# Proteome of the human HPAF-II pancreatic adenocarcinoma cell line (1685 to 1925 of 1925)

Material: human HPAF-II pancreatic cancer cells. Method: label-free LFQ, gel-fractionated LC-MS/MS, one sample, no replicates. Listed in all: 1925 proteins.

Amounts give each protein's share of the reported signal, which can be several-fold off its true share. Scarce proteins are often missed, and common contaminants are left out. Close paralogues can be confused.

rank,gene,accession,amount (ppm)
1685,KNTC1,P50748,13
1686,STX10,O60499,13
1687,OSGEP,Q9NPF4,13
1688,RBCK1,Q9BYM8,13
1689,EXOC1,Q9NV70,13
1690,ISOC1,Q96CN7,13
1691,NDUFV3,P56181,13
1692,ATP2C1,P98194,13
1693,GRIPAP1,Q4V328,13
1694,PSCA,O43653,13
1695,RICTOR,Q6R327,13
1696,BIN1,O00499,12
1697,HSD11B2,P80365,12
1698,RSF1,Q96T23,12
1699,HS1BP3,Q53T59,12
1700,RAB23,Q9ULC3,12
1701,TSC22D4,Q9Y3Q8,12
1702,CD46,P15529,12
1703,LUZP1,Q86V48,12
1704,APOL1,O14791,12
1705,GNL1,P36915,12
1706,ATP6V1A,P38606,12
1707,TIMMDC1,Q9NPL8,12
1708,SLC39A11,Q8N1S5,12
1709,OXNAD1,Q96HP4,12
1710,FAH,P16930,12
1711,ARHGEF16,Q5VV41,12
1712,PDHX,O00330,12
1713,DLGAP5,Q15398,12
1714,AFDN,P55196,12
1715,SLC44A2,Q8IWA5,12
1716,NPC1,O15118,12
1717,PELP1,Q8IZL8,12
1718,FAM91A1/LINC00869,Q658Y4,12
1719,AUP1,Q9Y679,12
1720,RAI14,Q9P0K7,12
1721,MRPL45,Q9BRJ2,12
1722,NBAS,A2RRP1,12
1723,ALG1,Q9BT22,12
1724,TFB2M,Q9H5Q4,12
1725,PPP2R5D,Q14738,12
1726,TBCD,Q9BTW9,12
1727,PON3,Q15166,12
1728,CA12,O43570,12
1729,DOCK7,Q96N67,11
1730,KLF5,Q13887,11
1731,CLPTM1,O96005,11
1732,XIAP,P98170,11
1733,RRP1,P56182,11
1734,TRAM1,Q15629,11
1735,TMEM214,Q6NUQ4,11
1736,TRIR,Q9BQ61,11
1737,CES2,O00748,11
1738,STK10,O94804,11
1739,MADD,Q8WXG6,11
1740,ACSF3,Q4G176,11
1741,ZFAND5,O76080,11
1742,UBE2O,Q9C0C9,11
1743,DERPC,P0CG12,11
1744,JUNB,P17275,11
1745,SYNE2,Q8WXH0,11
1746,HP1BP3,Q5SSJ5,11
1747,SLX9,Q9NSI2,11
1748,KMT2D,O14686,11
1749,NFKB2,Q00653,11
1750,ZNF217,O75362,10
1751,USP24,Q9UPU5,10
1752,IWS1,Q96ST2,10
1753,TRUB1,Q8WWH5,10
1754,UBR1,Q8IWV7,10
1755,SVIL,O95425,10
1756,ADA,P00813,10
1757,CDK4,P11802,10
1758,CAVIN2,O95810,9.9
1759,YTHDF1,Q9BYJ9,9.8
1760,THTPA,Q9BU02,9.8
1761,BIRC6,Q9NR09,9.7
1762,GYG1,P46976,9.7
1763,TAMM41,Q96BW9,9.6
1764,PNKP,Q96T60,9.6
1765,SEPHS1,P49903,9.5
1766,RBMXL1,Q96E39,9.5
1767,PARN,O95453,9.5
1768,AGA,P20933,9.5
1769,RIN1,Q13671,9.4
1770,COMMD2,Q86X83,9.4
1771,ISYNA1,Q9NPH2,9.3
1772,GNPAT,O15228,9.3
1773,VAV1,P15498,9.3
1774,DNAAF5,Q86Y56,9.3
1775,BAG3,O95817,9.2
1776,VAV2,P52735,9.2
1777,ATP23,Q9Y6H3,9.2
1778,POLR1G,O15446,9.2
1779,ARCN1,P48444,9.1
1780,AARSD1,Q9BTE6,9
1781,AGK,Q53H12,9
1782,MON2,Q7Z3U7,9
1783,PCDH1,Q08174,9
1784,OSBPL8,Q9BZF1,9
1785,AP2A2,O94973,8.9
1786,BMS1,Q14692,8.9
1787,NBN,O60934,8.9
1788,TSR1,Q2NL82,8.8
1789,STK4,Q13043,8.7
1790,EHD2,Q9NZN4,8.5
1791,SIN3A,Q96ST3,8.4
1792,EXOC8,Q8IYI6,8.4
1793,TAF15,Q92804,8.3
1794,VMA22,Q96NT0,8.3
1795,PPP1R10,Q96QC0,8.2
1796,IRF3,Q14653,8.2
1797,MYL6B,P14649,8.2
1798,EML3,Q32P44,8
1799,TCF25,Q9BQ70,8
1800,KIAA1217,Q5T5P2,7.9
1801,RNMT,O43148,7.8
1802,GNL3,Q9BVP2,7.8
1803,CTDSP1,Q9GZU7,7.8
1804,LIG1,P18858,7.7
1805,PTPRJ,Q12913,7.6
1806,PPFIBP1,Q86W92,7.6
1807,PICALM,Q13492,7.6
1808,PRCC,Q92733,7.6
1809,GCNT3,O95395,7.6
1810,ARHGAP45,Q92619,7.6
1811,RIPK1,Q13546,7.5
1812,CHM,P24386,7.5
1813,DCP1A,Q9NPI6,7.5
1814,MAGED2,Q9UNF1,7.5
1815,HTT,P42858,7.5
1816,KCTD5,Q9NXV2,7.4
1817,ADGRF1,Q5T601,7.4
1818,IRGQ,Q8WZA9,7.3
1819,MIA3,Q5JRA6,7.2
1820,THUMPD3,Q9BV44,7.1
1821,CPM,P14384,7.1
1822,RBM33,Q96EV2,7
1823,KLC2,Q9H0B6,6.9
1824,QSOX1,O00391,6.8
1825,DOCK6,Q96HP0,6.8
1826,Q6ZSR9,Q6ZSR9,6.8
1827,MTMR1,Q13613,6.7
1828,INTS12,Q96CB8,6.7
1829,COMMD8,Q9NX08,6.7
1830,ANKHD1,Q8IWZ3,6.5
1831,EXPH5,Q8NEV8,6.5
1832,IFIH1,Q9BYX4,6.5
1833,PLOD1,Q02809,6.5
1834,PARP10,Q53GL7,6.4
1835,SUN1,O94901,6.4
1836,GALC,P54803,6.3
1837,ITGA1,P56199,6.3
1838,FNDC3B,Q53EP0,6.3
1839,AKAP8,O43823,6.2
1840,MTG2,Q9H4K7,6
1841,MZT2A/MZT2B,Q6P582,5.9
1842,HEATR3,Q7Z4Q2,5.9
1843,PTPMT1,Q8WUK0,5.9
1844,SLU7,O95391,5.8
1845,WDR3,Q9UNX4,5.8
1846,GTPBP10,A4D1E9,5.6
1847,RRP15,Q9Y3B9,5.6
1848,USP34,Q70CQ2,5.5
1849,TRAFD1,O14545,5.5
1850,RAPH1,Q70E73,5.4
1851,SP110,Q9HB58,5.4
1852,HMMR,O75330,5.3
1853,FASTKD5,Q7L8L6,5.3
1854,UBA7,P41226,5.2
1855,HDAC7,Q8WUI4,5.2
1856,TCN1,P20061,5.1
1857,ACAD10,Q6JQN1,5.1
1858,SORBS3,O60504,5
1859,IFIT2,P09913,4.9
1860,CEP41,Q9BYV8,4.8
1861,PWP1,Q13610,4.8
1862,DHX16,O60231,4.6
1863,RIPK3,Q9Y572,4.6
1864,SIRT6,Q8N6T7,4.6
1865,ARFGEF3,Q5TH69,4.6
1866,WASF2,Q9Y6W5,4.5
1867,URB2,Q14146,4.5
1868,CD109,Q6YHK3,4.5
1869,ADAM28,Q9UKQ2,4.4
1870,CCNB1,P14635,4.3
1871,ZNFX1,Q9P2E3,4.3
1872,VIRMA,Q69YN4,4.3
1873,ATG13,O75143,4.3
1874,ARHGEF10,O15013,4.2
1875,PLBD2,Q8NHP8,4.2
1876,RBM12B,Q8IXT5,4.1
1877,RBM26,Q5T8P6,4.1
1878,TRMT5,Q32P41,4
1879,PPP1R21,Q6ZMI0,4
1880,NR3C1,P04150,3.9
1881,DDX60L,Q5H9U9,3.8
1882,RNF31,Q96EP0,3.7
1883,TAPBPL,Q9BX59,3.7
1884,EP400,Q96L91,3.7
1885,UPF3B,Q9BZI7,3.7
1886,FAM114A2,Q9NRY5,3.6
1887,SGPP1,Q9BX95,3.6
1888,STAU2,Q9NUL3,3.6
1889,PBXIP1,Q96AQ6,3.4
1890,TMEM209,Q96SK2,3.4
1891,FYCO1,Q9BQS8,3.4
1892,LRWD1,Q9UFC0,3.4
1893,IRAK1,P51617,3.3
1894,RNF113A,O15541,3.3
1895,ATM,Q13315,3.2
1896,ZFYVE16,Q7Z3T8,3.2
1897,ABCD1,P33897,3.1
1898,MICAL3,Q7RTP6,3.1
1899,RAPGEF6,Q8TEU7,3.1
1900,FADS2,O95864,3
1901,AFG2B,Q9BVQ7,3
1902,FARS2,O95363,3
1903,EEPD1,Q7L9B9,2.9
1904,NCAPH2,Q6IBW4,2.8
1905,MTMR6,Q9Y217,2.6
1906,SPATS2,Q86XZ4,2.6
1907,PRIM1,P49642,2.6
1908,EPS15,P42566,2.5
1909,CMSS1,Q9BQ75,2.3
1910,CKAP2,Q8WWK9,2.2
1911,TTC27,Q6P3X3,2.1
1912,OPTN,Q96CV9,2.1
1913,GNA15,P30679,2
1914,BAZ1B,Q9UIG0,2
1915,MTM1,Q13496,1.8
1916,TTYH3,Q9C0H2,1.8
1917,CRTC2,Q53ET0,1.8
1918,PDCD2L,Q9BRP1,1.7
1919,ORC2,Q13416,1.6
1920,ACD,Q96AP0,1.5
1921,TBC1D10A,Q9BXI6,1.3
1922,PACS2,Q86VP3,1.1
1923,TRAPPC8,Q9Y2L5,0.64
1924,SPG11,Q96JI7,0.53
1925,DLG5,Q8TDM6,0.48